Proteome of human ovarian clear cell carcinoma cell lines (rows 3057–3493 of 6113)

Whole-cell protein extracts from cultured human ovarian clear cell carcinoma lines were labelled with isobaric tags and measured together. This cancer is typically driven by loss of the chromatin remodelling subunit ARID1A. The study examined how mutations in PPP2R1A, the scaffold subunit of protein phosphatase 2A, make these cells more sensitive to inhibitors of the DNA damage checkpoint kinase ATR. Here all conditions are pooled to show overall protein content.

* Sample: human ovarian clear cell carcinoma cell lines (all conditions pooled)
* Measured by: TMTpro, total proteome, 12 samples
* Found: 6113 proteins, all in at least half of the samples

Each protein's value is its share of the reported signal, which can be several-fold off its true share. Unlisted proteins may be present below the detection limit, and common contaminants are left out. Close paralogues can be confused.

* USP33, Ubiquitin carboxyl-terminal hydrolase 33	86 ppm
* RRP15, RRP15-like protein	86 ppm
* HEXIM1, Protein HEXIM1	86 ppm
* RBBP9, Serine hydrolase RBBP9	86 ppm
* RAVER1, Ribonucleoprotein PTB-binding 1	86 ppm
* MBD3, Methyl-CpG-binding domain protein 3	86 ppm
* NMRAL1, NmrA-like family domain-containing protein 1	85 ppm
* APC, Adenomatous polyposis coli protein	85 ppm
* NCBP2, Nuclear cap-binding protein subunit 2	85 ppm
* OSTF1, Osteoclast-stimulating factor 1	85 ppm
* ACBD5, Acyl-CoA-binding domain-containing protein 5	85 ppm
* ZMYND11, Zinc finger MYND domain-containing protein 11	85 ppm
* SIAE, Sialate O-acetylesterase	85 ppm
* NDUFV2, NADH dehydrogenase [ubiquinone] flavoprotein 2, mitochondrial	85 ppm
* KIF22, Kinesin-like protein KIF22	85 ppm
* PRXL2A, Peroxiredoxin-like 2A	85 ppm
* MORF4L1, Mortality factor 4-like protein 1	85 ppm
* HEBP1, Heme-binding protein 1	85 ppm
* MRPS23, Small ribosomal subunit protein mS23	85 ppm
* LAS1L, Ribosomal biogenesis protein LAS1L	85 ppm
* SLC7A1, High affinity cationic amino acid transporter 1	85 ppm
* RNF214, RING finger protein 214	85 ppm
* SHOC2, Leucine-rich repeat protein SHOC-2	85 ppm
* SNAP29, Synaptosomal-associated protein 29	85 ppm
* RABGAP1L, Rab GTPase-activating protein 1-like	85 ppm
* GNAI3, Guanine nucleotide-binding protein G(i) subunit alpha-3	85 ppm
* SPAG5, Sperm-associated antigen 5	85 ppm
* WASL, Actin nucleation-promoting factor WASL	85 ppm
* FUCA2, Plasma alpha-L-fucosidase	85 ppm
* NUP58, Nucleoporin p58/p45	85 ppm
* ACAD8, Isobutyryl-CoA dehydrogenase, mitochondrial	85 ppm
* BCL9, B-cell CLL/lymphoma 9 protein	85 ppm
* QTRT1, Queuine tRNA-ribosyltransferase catalytic subunit 1	84 ppm
* SSR3, Translocon-associated protein subunit gamma	84 ppm
* AHCYL2, Adenosylhomocysteinase 3	84 ppm
* ATAD3B, ATPase family AAA domain-containing protein 3B	84 ppm
* ASCC1, Activating signal cointegrator 1 complex subunit 1	84 ppm
* PAIP1, Polyadenylate-binding protein-interacting protein 1	84 ppm
* EPN1, Epsin-1	84 ppm
* COX6C, Cytochrome c oxidase subunit 6C	84 ppm
* ARF6, ADP-ribosylation factor 6	84 ppm
* UBXN1, UBX domain-containing protein 1	84 ppm
* H2AZ2, Histone H2A.V	84 ppm
* HAUS5, HAUS augmin-like complex subunit 5	84 ppm
* NPC1, NPC intracellular cholesterol transporter 1	84 ppm
* MXRA7, Matrix-remodeling-associated protein 7	84 ppm
* OTULIN, Ubiquitin thioesterase otulin	84 ppm
* SLC2A1, Solute carrier family 2, facilitated glucose transporter member 1	84 ppm
* EIF3K, Eukaryotic translation initiation factor 3 subunit K	84 ppm
* ARPC5L, Actin-related protein 2/3 complex subunit 5-like protein	84 ppm
* RPL7L1, Ribosomal protein uL30-like	84 ppm
* TTK, Dual specificity protein kinase TTK	84 ppm
* SHPK, Sedoheptulokinase	84 ppm
* CLPB, Mitochondrial disaggregase	84 ppm
* ACP2, Lysosomal acid phosphatase	84 ppm
* CAMK2G, Calcium/calmodulin-dependent protein kinase type II subunit gamma	84 ppm
* ARL1, ADP-ribosylation factor-like protein 1	84 ppm
* NAGA, Alpha-N-acetylgalactosaminidase	84 ppm
* WDR74, WD repeat-containing protein 74	83 ppm
* CRIM1, Cysteine-rich motor neuron 1 protein	83 ppm
* HABP4, Intracellular hyaluronan-binding protein 4	83 ppm
* LAMTOR5, Ragulator complex protein LAMTOR5	83 ppm
* TERF2, Telomeric repeat-binding factor 2	83 ppm
* TRAPPC4, Trafficking protein particle complex subunit 4	83 ppm
* SSH3, Protein phosphatase Slingshot homolog 3	83 ppm
* CCNT1, Cyclin-T1	83 ppm
* SMG8, Nonsense-mediated mRNA decay factor SMG8	83 ppm
* CHID1, Chitinase domain-containing protein 1	83 ppm
* SENP3, Sentrin-specific protease 3	83 ppm
* DDX39A, ATP-dependent RNA helicase DDX39A	83 ppm
* EXD2, Exonuclease 3'-5' domain-containing protein 2	83 ppm
* BAG5, BAG family molecular chaperone regulator 5	83 ppm
* FAM20B, Glycosaminoglycan xylosylkinase	83 ppm
* TRIR, Telomerase RNA component interacting RNase	83 ppm
* TSPYL1, Testis-specific Y-encoded-like protein 1	83 ppm
* QRICH1, Transcriptional regulator QRICH1	83 ppm
* ADAM15, Disintegrin and metalloproteinase domain-containing protein 15	82 ppm
* PUS1, Pseudouridylate synthase 1 homolog	82 ppm
* PHF3, PHD finger protein 3	82 ppm
* RAPGEF6, Rap guanine nucleotide exchange factor 6	82 ppm
* NSUN5, 28S rRNA (cytosine-C(5))-methyltransferase	82 ppm
* ECD, Protein ecdysoneless homolog	82 ppm
* GAR1, H/ACA ribonucleoprotein complex subunit 1	82 ppm
* BCKDHB, 2-oxoisovalerate dehydrogenase subunit beta, mitochondrial	82 ppm
* MTMR6, Phosphatidylinositol-3,5-bisphosphate 3-phosphatase MTMR6	82 ppm
* CD151, CD151 antigen	82 ppm
* EIF4ENIF1, Eukaryotic translation initiation factor 4E transporter	82 ppm
* GINS4, DNA replication complex GINS protein SLD5	82 ppm
* TRIP4, Activating signal cointegrator 1	82 ppm
* CDK7, Cyclin-dependent kinase 7	82 ppm
* ABHD11, sn-1-specific diacylglycerol lipase ABHD11	82 ppm
* WWC1, Protein KIBRA	82 ppm
* INTS10, Integrator complex subunit 10	82 ppm
* PQBP1, Polyglutamine-binding protein 1	82 ppm
* MEAK7, MTOR-associated protein MEAK7	82 ppm
* H3-3A, Histone H3.3	82 ppm
* PSMF1, Proteasome inhibitor PI31 subunit	82 ppm
* JMJD1C, Probable JmjC domain-containing histone demethylation protein 2C	82 ppm
* ACOX1, Peroxisomal acyl-coenzyme A oxidase 1	82 ppm
* SEPTIN11, Septin-11	82 ppm
* TARS2, Threonine--tRNA ligase, mitochondrial	81 ppm
* MRPS25, Small ribosomal subunit protein mS25	81 ppm
* CISD2, CDGSH iron-sulfur domain-containing protein 2	81 ppm
* CHTOP, Chromatin target of PRMT1 protein	81 ppm
* REL, Proto-oncogene c-Rel	81 ppm
* XIAP, E3 ubiquitin-protein ligase XIAP	81 ppm
* RAB8B, Ras-related protein Rab-8B	81 ppm
* EXOSC3, Exosome complex component RRP40	81 ppm
* ZFYVE19, Abscission/NoCut checkpoint regulator	81 ppm
* SCARB2, Lysosome membrane protein 2	81 ppm
* CHD1L, Chromodomain-helicase-DNA-binding protein 1-like	81 ppm
* USP28, Ubiquitin carboxyl-terminal hydrolase 28	81 ppm
* TDRD3, Tudor domain-containing protein 3	81 ppm
* EMC8, ER membrane protein complex subunit 8	81 ppm
* SYNE1, Nesprin-1	81 ppm
* TMEM63B, Mechanosensitive cation channel TMEM63B	81 ppm
* POLA2, DNA polymerase alpha subunit B	81 ppm
* NUDCD2, NudC domain-containing protein 2	81 ppm
* HLCS, Biotin--protein ligase	81 ppm
* NFU1, NFU1 iron-sulfur cluster scaffold homolog, mitochondrial	81 ppm
* ABCB7, Iron-sulfur clusters transporter ABCB7, mitochondrial	81 ppm
* NUP35, Nucleoporin NUP35	81 ppm
* ABCB6, ATP-binding cassette sub-family B member 6	81 ppm
* FAR1, Fatty acyl-CoA reductase 1	81 ppm
* COPS7A, COP9 signalosome complex subunit 7a	81 ppm
* UBE2H, Ubiquitin-conjugating enzyme E2 H	81 ppm
* TONSL, Tonsoku-like protein	81 ppm
* C11orf98, Uncharacterized protein C11orf98	80 ppm
* DHFR, Dihydrofolate reductase	80 ppm
* WDR46, WD repeat-containing protein 46	80 ppm
* PCMT1, Protein-L-isoaspartate(D-aspartate) O-methyltransferase	80 ppm
* SLC30A1, Proton-coupled zinc antiporter SLC30A1	80 ppm
* ROBO1, Roundabout homolog 1	80 ppm
* MBD1, Methyl-CpG-binding domain protein 1	80 ppm
* PRKACB, cAMP-dependent protein kinase catalytic subunit beta	80 ppm
* CHMP5, Charged multivesicular body protein 5	80 ppm
* SNUPN, Snurportin-1	80 ppm
* ADGRE5, Adhesion G protein-coupled receptor E5	80 ppm
* SMARCD2, SWI/SNF-related matrix-associated actin-dependent regulator of chromatin subfamily D member 2	80 ppm
* HDGFL3, Hepatoma-derived growth factor-related protein 3	80 ppm
* IMPDH1, Inosine-5'-monophosphate dehydrogenase 1	80 ppm
* MRPS2, Small ribosomal subunit protein uS2m	80 ppm
* PRKCQ, Protein kinase C theta type	80 ppm
* ZBED1, E3 SUMO-protein ligase ZBED1	80 ppm
* YEATS4, YEATS domain-containing protein 4	80 ppm
* PI4KB, Phosphatidylinositol 4-kinase beta	80 ppm
* SFXN3, Sideroflexin-3	80 ppm
* FTH1, Ferritin heavy chain	80 ppm
* KDELR1, ER lumen protein-retaining receptor 1	80 ppm
* SORT1, Sortilin	80 ppm
* MRPL15, Large ribosomal subunit protein uL15m	80 ppm
* AATF, Protein AATF	80 ppm
* PIGT, GPI-anchor transamidase component PIGT	80 ppm
* LIG4, DNA ligase 4	80 ppm
* WDR82, WD repeat-containing protein 82	80 ppm
* ENSA, Alpha-endosulfine	80 ppm
* MINK1, Misshapen-like kinase 1	79 ppm
* MOB4, MOB-like protein phocein	79 ppm
* RPA3, Replication protein A 14 kDa subunit	79 ppm
* TSPAN6, Tetraspanin-6	79 ppm
* FLAD1, FAD synthase	79 ppm
* HIRIP3, HIRA-interacting protein 3	79 ppm
* EIF2B2, Translation initiation factor eIF2B subunit beta	79 ppm
* TACC2, Transforming acidic coiled-coil-containing protein 2	79 ppm
* SYNJ2BP, Synaptojanin-2-binding protein	79 ppm
* PSTPIP2, Proline-serine-threonine phosphatase-interacting protein 2	79 ppm
* RABGGTB, Geranylgeranyl transferase type-2 subunit beta	79 ppm
* MLKL, Mixed lineage kinase domain-like protein	79 ppm
* P3H3, Prolyl 3-hydroxylase 3	79 ppm
* METAP2, Methionine aminopeptidase 2	79 ppm
* DCXR, L-xylulose reductase	79 ppm
* NOL7, U3 small nucleolar RNA-associated protein NOL7	79 ppm
* WDR81, WD repeat-containing protein 81	79 ppm
* RBM33, RNA-binding protein 33	79 ppm
* BASP1, Brain acid soluble protein 1	79 ppm
* TTC38, Tetratricopeptide repeat protein 38	79 ppm
* DNAAF10, Dynein axonemal assembly factor 10	79 ppm
* RPS21, Small ribosomal subunit protein eS21	78 ppm
* UBE4B, Ubiquitin conjugation factor E4 B	78 ppm
* ORC5, Origin recognition complex subunit 5	78 ppm
* CHD2, Chromodomain-helicase-DNA-binding protein 2	78 ppm
* PPP1R8, Nuclear inhibitor of protein phosphatase 1	78 ppm
* BCL2L13, Bcl-2-like protein 13	78 ppm
* CHP1, Calcineurin B homologous protein 1	78 ppm
* VPS4A, Vacuolar protein sorting-associated protein 4A	78 ppm
* ZC3H13, Zinc finger CCCH domain-containing protein 13	78 ppm
* MRRF, Ribosome-recycling factor, mitochondrial	78 ppm
* EEFSEC, Selenocysteine-specific elongation factor	78 ppm
* MAPK9, Mitogen-activated protein kinase 9	78 ppm
* DHRS7B, Dehydrogenase/reductase SDR family member 7B	78 ppm
* PSMB1, Proteasome subunit beta type-1	78 ppm
* LSM6, U6 snRNA-associated Sm-like protein LSm6	78 ppm
* HMG20B, SWI/SNF-related matrix-associated actin-dependent regulator of chromatin subfamily E member 1-related	78 ppm
* CSTF2, Cleavage stimulation factor subunit 2	78 ppm
* SPATA20, Spermatogenesis-associated protein 20	78 ppm
* VPS11, Vacuolar protein sorting-associated protein 11 homolog	78 ppm
* CDC16, Cell division cycle protein 16 homolog	78 ppm
* ECI1, Enoyl-CoA delta isomerase 1, mitochondrial	78 ppm
* PEX14, Peroxisomal membrane protein PEX14	78 ppm
* GRWD1, Glutamate-rich WD repeat-containing protein 1	77 ppm
* RAB6A, Ras-related protein Rab-6A	77 ppm
* RPS29, Small ribosomal subunit protein uS14	77 ppm
* GPX4, Phospholipid hydroperoxide glutathione peroxidase GPX4	77 ppm
* TUT7, Terminal uridylyltransferase 7	77 ppm
* RLIG1, RNA ligase 1	77 ppm
* MGMT, Methylated-DNA--protein-cysteine methyltransferase	77 ppm
* PISD, Phosphatidylserine decarboxylase proenzyme, mitochondrial	77 ppm
* MRPL3, Large ribosomal subunit protein uL3m	77 ppm
* PACS1, Phosphofurin acidic cluster sorting protein 1	77 ppm
* ZPR1, Zinc finger protein ZPR1	77 ppm
* AARS2, Alanine--tRNA ligase, mitochondrial	77 ppm
* CKS1B, Cyclin-dependent kinases regulatory subunit 1	77 ppm
* RPP38, Ribonuclease P protein subunit p38	77 ppm
* GNAI1, Guanine nucleotide-binding protein G(i) subunit alpha-1	77 ppm
* CYB5R4, Cytochrome b5 reductase 4	77 ppm
* LYN, Tyrosine-protein kinase Lyn	77 ppm
* PM20D2, Xaa-Arg dipeptidase	77 ppm
* RAD54B, DNA repair and recombination protein RAD54B	77 ppm
* ACSF3, Malonate--CoA ligase ACSF3, mitochondrial	77 ppm
* NADK2, NAD kinase 2, mitochondrial	77 ppm
* MICALL1, MICAL-like protein 1	77 ppm
* MEF2D, Myocyte-specific enhancer factor 2D	77 ppm
* NBEAL1, Neurobeachin-like protein 1	77 ppm
* ERGIC3, Endoplasmic reticulum-Golgi intermediate compartment protein 3	77 ppm
* DDX31, ATP-dependent DNA helicase DDX31	77 ppm
* RTN4IP1, NAD(P)H oxidoreductase RTN4IP1, mitochondrial	76 ppm
* RIOK2, Serine/threonine-protein kinase RIO2	76 ppm
* HJURP, Holliday junction recognition protein	76 ppm
* STRN4, Striatin-4	76 ppm
* STX8, Syntaxin-8	76 ppm
* MAP2K6, Dual specificity mitogen-activated protein kinase kinase 6	76 ppm
* MYG1, MYG1 exonuclease	76 ppm
* ZNF609, Zinc finger protein 609	76 ppm
* SLC12A4, Solute carrier family 12 member 4	76 ppm
* GCC1, GRIP and coiled-coil domain-containing protein 1	76 ppm
* SF3B5, Splicing factor 3B subunit 5	76 ppm
* DCTN6, Dynactin subunit 6	76 ppm
* FCHO2, F-BAR domain only protein 2	76 ppm
* IFT56, Intraflagellar transport protein 56	76 ppm
* ATG9A, Autophagy-related protein 9A	76 ppm
* CDC37L1, Hsp90 co-chaperone Cdc37-like 1	76 ppm
* CRELD2, Protein disulfide isomerase CRELD2	76 ppm
* TBCC, Tubulin-specific chaperone C	76 ppm
* CROT, Peroxisomal carnitine O-octanoyltransferase	76 ppm
* PRKD3, Serine/threonine-protein kinase D3	76 ppm
* PPAN, Suppressor of SWI4 1 homolog	76 ppm
* LIMD1, LIM domain-containing protein 1	76 ppm
* FAM169A, Soluble lamin-associated protein of 75 kDa	76 ppm
* GPRC5A, Retinoic acid-induced protein 3	76 ppm
* TBC1D10A, TBC1 domain family member 10A	75 ppm
* LANCL2, LanC-like protein 2	75 ppm
* TRIM16, Tripartite motif-containing protein 16	75 ppm
* PPT1, Palmitoyl-protein thioesterase 1	75 ppm
* EXOC6B, Exocyst complex component 6B	75 ppm
* TST, Thiosulfate sulfurtransferase	75 ppm
* TMEM192, Transmembrane protein 192	75 ppm
* HAGH, Hydroxyacylglutathione hydrolase, mitochondrial	75 ppm
* NCAPH2, Condensin-2 complex subunit H2	75 ppm
* NSUN4, 5-cytosine rRNA methyltransferase NSUN4	75 ppm
* NHP2, H/ACA ribonucleoprotein complex subunit 2	75 ppm
* MSH3, DNA mismatch repair protein Msh3	75 ppm
* YRDC, Threonylcarbamoyl-AMP synthase	75 ppm
* MRPL9, Large ribosomal subunit protein bL9m	75 ppm
* PTER, N-acetyltaurine hydrolase	75 ppm
* GOLPH3, Golgi phosphoprotein 3	75 ppm
* ARHGAP26, Rho GTPase-activating protein 26	75 ppm
* SFSWAP, Splicing factor, suppressor of white-apricot homolog	75 ppm
* MEPCE, 7SK snRNA methylphosphate capping enzyme	75 ppm
* CFAP298, Cilia- and flagella-associated protein 298	75 ppm
* MECP2, Methyl-CpG-binding protein 2	75 ppm
* ZNF800, Zinc finger protein 800	75 ppm
* NPTN, Neuroplastin	75 ppm
* SNRPD3, Small nuclear ribonucleoprotein Sm D3	75 ppm
* TBC1D23, TBC1 domain family member 23	74 ppm
* SPCS1, Signal peptidase complex subunit 1	74 ppm
* SIRT2, NAD-dependent protein deacetylase sirtuin-2	74 ppm
* MTX1, Metaxin-1	74 ppm
* PPP4C, Serine/threonine-protein phosphatase 4 catalytic subunit	74 ppm
* NUTF2, Nuclear transport factor 2	74 ppm
* GUSB, Beta-glucuronidase	74 ppm
* CLP1, Polyribonucleotide 5'-hydroxyl-kinase Clp1	74 ppm
* NDUFS5, NADH dehydrogenase [ubiquinone] iron-sulfur protein 5	74 ppm
* USP16, Ubiquitin carboxyl-terminal hydrolase 16	74 ppm
* KIAA1143, Uncharacterized protein KIAA1143	74 ppm
* SNRNP27, U4/U6.U5 small nuclear ribonucleoprotein 27 kDa protein	74 ppm
* PRIM1, DNA primase small subunit	74 ppm
* SAAL1, Protein SAAL1	74 ppm
* F11R, Junctional adhesion molecule A	74 ppm
* ZGPAT, Zinc finger CCCH-type with G patch domain-containing protein	74 ppm
* RAPH1, Ras-associated and pleckstrin homology domains-containing protein 1	74 ppm
* CDC123, Translation initiation factor eIF2 assembly protein	74 ppm
* RDH13, Retinol dehydrogenase 13	74 ppm
* PRPF38A, Pre-mRNA-splicing factor 38A	74 ppm
* GPX8, Probable glutathione peroxidase 8	74 ppm
* PTPRF, Receptor-type tyrosine-protein phosphatase F	74 ppm
* GPX1, Glutathione peroxidase 1	74 ppm
* TNPO2, Transportin-2	73 ppm
* USP8, Ubiquitin carboxyl-terminal hydrolase 8	73 ppm
* NDUFA2, NADH dehydrogenase [ubiquinone] 1 alpha subcomplex subunit 2	73 ppm
* NLE1, Notchless protein homolog 1	73 ppm
* NRBP1, Nuclear receptor-binding protein	73 ppm
* CENPB, Major centromere autoantigen B	73 ppm
* NIBAN1, Protein Niban 1	73 ppm
* POLR1C, DNA-directed RNA polymerases I and III subunit RPAC1	73 ppm
* APOO, MICOS complex subunit MIC26	73 ppm
* RHOB, Rho-related GTP-binding protein RhoB	73 ppm
* NEBL, Nebulette	73 ppm
* ZNF644, Zinc finger protein 644	73 ppm
* MGST3, Glutathione S-transferase 3, mitochondrial	73 ppm
* ADGRG6, Adhesion G-protein coupled receptor G6	73 ppm
* POLB, DNA polymerase beta	73 ppm
* EIF2B5, Translation initiation factor eIF2B subunit epsilon	73 ppm
* UHRF2, E3 ubiquitin-protein ligase UHRF2	73 ppm
* ARHGEF11, Rho guanine nucleotide exchange factor 11	73 ppm
* MRPL43, Large ribosomal subunit protein mL43	73 ppm
* NDUFS7, NADH dehydrogenase [ubiquinone] iron-sulfur protein 7, mitochondrial	73 ppm
* TEX30, Testis-expressed protein 30	73 ppm
* MRPL28, Large ribosomal subunit protein bL28m	73 ppm
* TGFBRAP1, Transforming growth factor-beta receptor-associated protein 1	73 ppm
* SMAP1, Stromal membrane-associated protein 1	73 ppm
* SLCO4A1, Solute carrier organic anion transporter family member 4A1	73 ppm
* GSTCD, Glutathione S-transferase C-terminal domain-containing protein	72 ppm
* PINX1, PIN2/TERF1-interacting telomerase inhibitor 1	72 ppm
* PPIL2, RING-type E3 ubiquitin-protein ligase PPIL2	72 ppm
* RICTOR, Rapamycin-insensitive companion of mTOR	72 ppm
* JMJD6, Bifunctional arginine demethylase and lysyl-hydroxylase JMJD6	72 ppm
* SNX17, Sorting nexin-17	72 ppm
* NEU1, Sialidase-1	72 ppm
* SMYD2, N-lysine methyltransferase SMYD2	72 ppm
* RPE, Ribulose-phosphate 3-epimerase	72 ppm
* ITGA5, Integrin alpha-5	72 ppm
* ATP6AP2, Renin receptor	72 ppm
* DEF6, Differentially expressed in FDCP 6 homolog	72 ppm
* NUMB, Protein numb homolog	72 ppm
* CPPED1, Serine/threonine-protein phosphatase CPPED1	72 ppm
* WFS1, Wolframin	72 ppm
* JAG1, Protein jagged-1	72 ppm
* UBE2C, Ubiquitin-conjugating enzyme E2 C	72 ppm
* TRAPPC12, Trafficking protein particle complex subunit 12	72 ppm
* GMPPB, Mannose-1-phosphate guanylyltransferase catalytic subunit beta	72 ppm
* PDCD6, Programmed cell death protein 6	72 ppm
* SPG7, Mitochondrial inner membrane m-AAA protease component paraplegin	72 ppm
* SEC24A, Protein transport protein Sec24A	72 ppm
* ALG1, Chitobiosyldiphosphodolichol beta-mannosyltransferase	72 ppm
* TVP23C, Golgi apparatus membrane protein TVP23 homolog C	72 ppm
* CYB5B, Cytochrome b5 type B	72 ppm
* SSR1, Translocon-associated protein subunit alpha	72 ppm
* RTN3, Reticulon-3	72 ppm
* RNF14, E3 ubiquitin-protein ligase RNF14	72 ppm
* TCEAL4, Transcription elongation factor A protein-like 4	72 ppm
* MED14, Mediator of RNA polymerase II transcription subunit 14	72 ppm
* CCDC93, Coiled-coil domain-containing protein 93	72 ppm
* ANKRD50, Ankyrin repeat domain-containing protein 50	72 ppm
* TIMM8A, Mitochondrial import inner membrane translocase subunit Tim8 A	72 ppm
* NPTX1, Neuronal pentraxin-1	72 ppm
* MRPL49, Large ribosomal subunit protein mL49	71 ppm
* CALCOCO2, Calcium-binding and coiled-coil domain-containing protein 2	71 ppm
* TRMT112, Multifunctional methyltransferase subunit TRM112-like protein	71 ppm
* RCOR1, REST corepressor 1	71 ppm
* HPF1, Histone PARylation factor 1	71 ppm
* POLDIP2, Polymerase delta-interacting protein 2	71 ppm
* PEX11B, Peroxisomal membrane protein 11B	71 ppm
* BCL2L1, Bcl-2-like protein 1	71 ppm
* SMIM12, Small integral membrane protein 12	71 ppm
* GPRC5C, G-protein coupled receptor family C group 5 member C	71 ppm
* SCPEP1, Retinoid-inducible serine carboxypeptidase	71 ppm
* SLC26A6, Solute carrier family 26 member 6	71 ppm
* SLC25A20, Mitochondrial carnitine/acylcarnitine carrier protein	71 ppm
* GSK3B, Glycogen synthase kinase-3 beta	71 ppm
* SLU7, Pre-mRNA-splicing factor SLU7	71 ppm
* ATF7IP, Activating transcription factor 7-interacting protein 1	71 ppm
* LTV1, Protein LTV1 homolog	71 ppm
* COMMD8, COMM domain-containing protein 8	71 ppm
* BSG, Basigin	71 ppm
* VARS2, Valine--tRNA ligase, mitochondrial	71 ppm
* TRMT10A, tRNA methyltransferase 10 homolog A	71 ppm
* ATM, Serine-protein kinase ATM	71 ppm
* SSR4, Translocon-associated protein subunit delta	70 ppm
* DTL, Denticleless protein homolog	70 ppm
* FIS1, Mitochondrial fission 1 protein	70 ppm
* CD46, Membrane cofactor protein	70 ppm
* MRPL24, Large ribosomal subunit protein uL24m	70 ppm
* MKRN2, E3 ubiquitin-protein ligase makorin-2	70 ppm
* CD81, CD81 antigen	70 ppm
* FN3K, Fructosamine-3-kinase	70 ppm
* PIP4K2B, Phosphatidylinositol 5-phosphate 4-kinase type-2 beta	70 ppm
* MSI2, RNA-binding protein Musashi homolog 2	70 ppm
* GTF2H1, General transcription factor IIH subunit 1	70 ppm
* HSPA12A, Heat shock 70 kDa protein 12A	70 ppm
* UBQLN1, Ubiquilin-1	70 ppm
* RALGPS2, Ras-specific guanine nucleotide-releasing factor RalGPS2	70 ppm
* FAM83D, Protein FAM83D	70 ppm
* ANAPC4, Anaphase-promoting complex subunit 4	70 ppm
* COPS7B, COP9 signalosome complex subunit 7b	70 ppm
* PKP2, Plakophilin-2	70 ppm
* LRRC57, Leucine-rich repeat-containing protein 57	70 ppm
* GINS3, DNA replication complex GINS protein PSF3	69 ppm
* TAF15, TATA-binding protein-associated factor 2N	69 ppm
* FDX1, Adrenodoxin, mitochondrial	69 ppm
* PHYH, Phytanoyl-CoA dioxygenase, peroxisomal	69 ppm
* INTS11, Integrator complex subunit 11	69 ppm
* DGLUCY, D-glutamate cyclase, mitochondrial	69 ppm
* TMX3, Protein disulfide-isomerase TMX3	69 ppm
* RER1, Protein RER1	69 ppm
* MPZL1, Myelin protein zero-like protein 1	69 ppm
* TMCO1, Calcium load-activated calcium channel	69 ppm
* TOM1, Target of Myb1 membrane trafficking protein	69 ppm
* TANK, TRAF family member-associated NF-kappa-B activator	69 ppm
* SUMF2, Inactive C-alpha-formylglycine-generating enzyme 2	69 ppm
* NAV2, Neuron navigator 2	69 ppm
* CTBP2, C-terminal-binding protein 2	69 ppm
* PRMT3, Protein arginine N-methyltransferase 3	69 ppm
* APPL1, DCC-interacting protein 13-alpha	69 ppm
* C1QL1, C1q-related factor	69 ppm
* KNSTRN, Small kinetochore-associated protein	69 ppm
* STX12, Syntaxin-12	69 ppm
* FIBP, Acidic fibroblast growth factor intracellular-binding protein	69 ppm
* BORCS5, BLOC-1-related complex subunit 5	69 ppm
* COPS5, COP9 signalosome complex subunit 5	69 ppm
* DCP1A, mRNA-decapping enzyme 1A	69 ppm
* OGFR, Opioid growth factor receptor	69 ppm
* ZNF24, Zinc finger protein 24	69 ppm
* HEATR5B, HEAT repeat-containing protein 5B	69 ppm
* SIGMAR1, Sigma non-opioid intracellular receptor 1	69 ppm
* GPS2, G protein pathway suppressor 2	69 ppm
* YES1, Tyrosine-protein kinase Yes	69 ppm
* CD9, CD9 antigen	69 ppm
* LNPK, Endoplasmic reticulum junction formation protein lunapark	69 ppm
* MRPL40, Large ribosomal subunit protein mL40	69 ppm
* PRKAB1, 5'-AMP-activated protein kinase subunit beta-1	68 ppm
* ATL2, Atlastin-2	68 ppm
* GSK3A, Glycogen synthase kinase-3 alpha	68 ppm
* CDCA2, Cell division cycle-associated protein 2	68 ppm
* SENP7, Sentrin-specific protease 7	68 ppm
* ZNF318, Zinc finger protein 318	68 ppm
* OSBPL3, Oxysterol-binding protein-related protein 3	68 ppm
* MTMR9, Myotubularin-related protein 9	68 ppm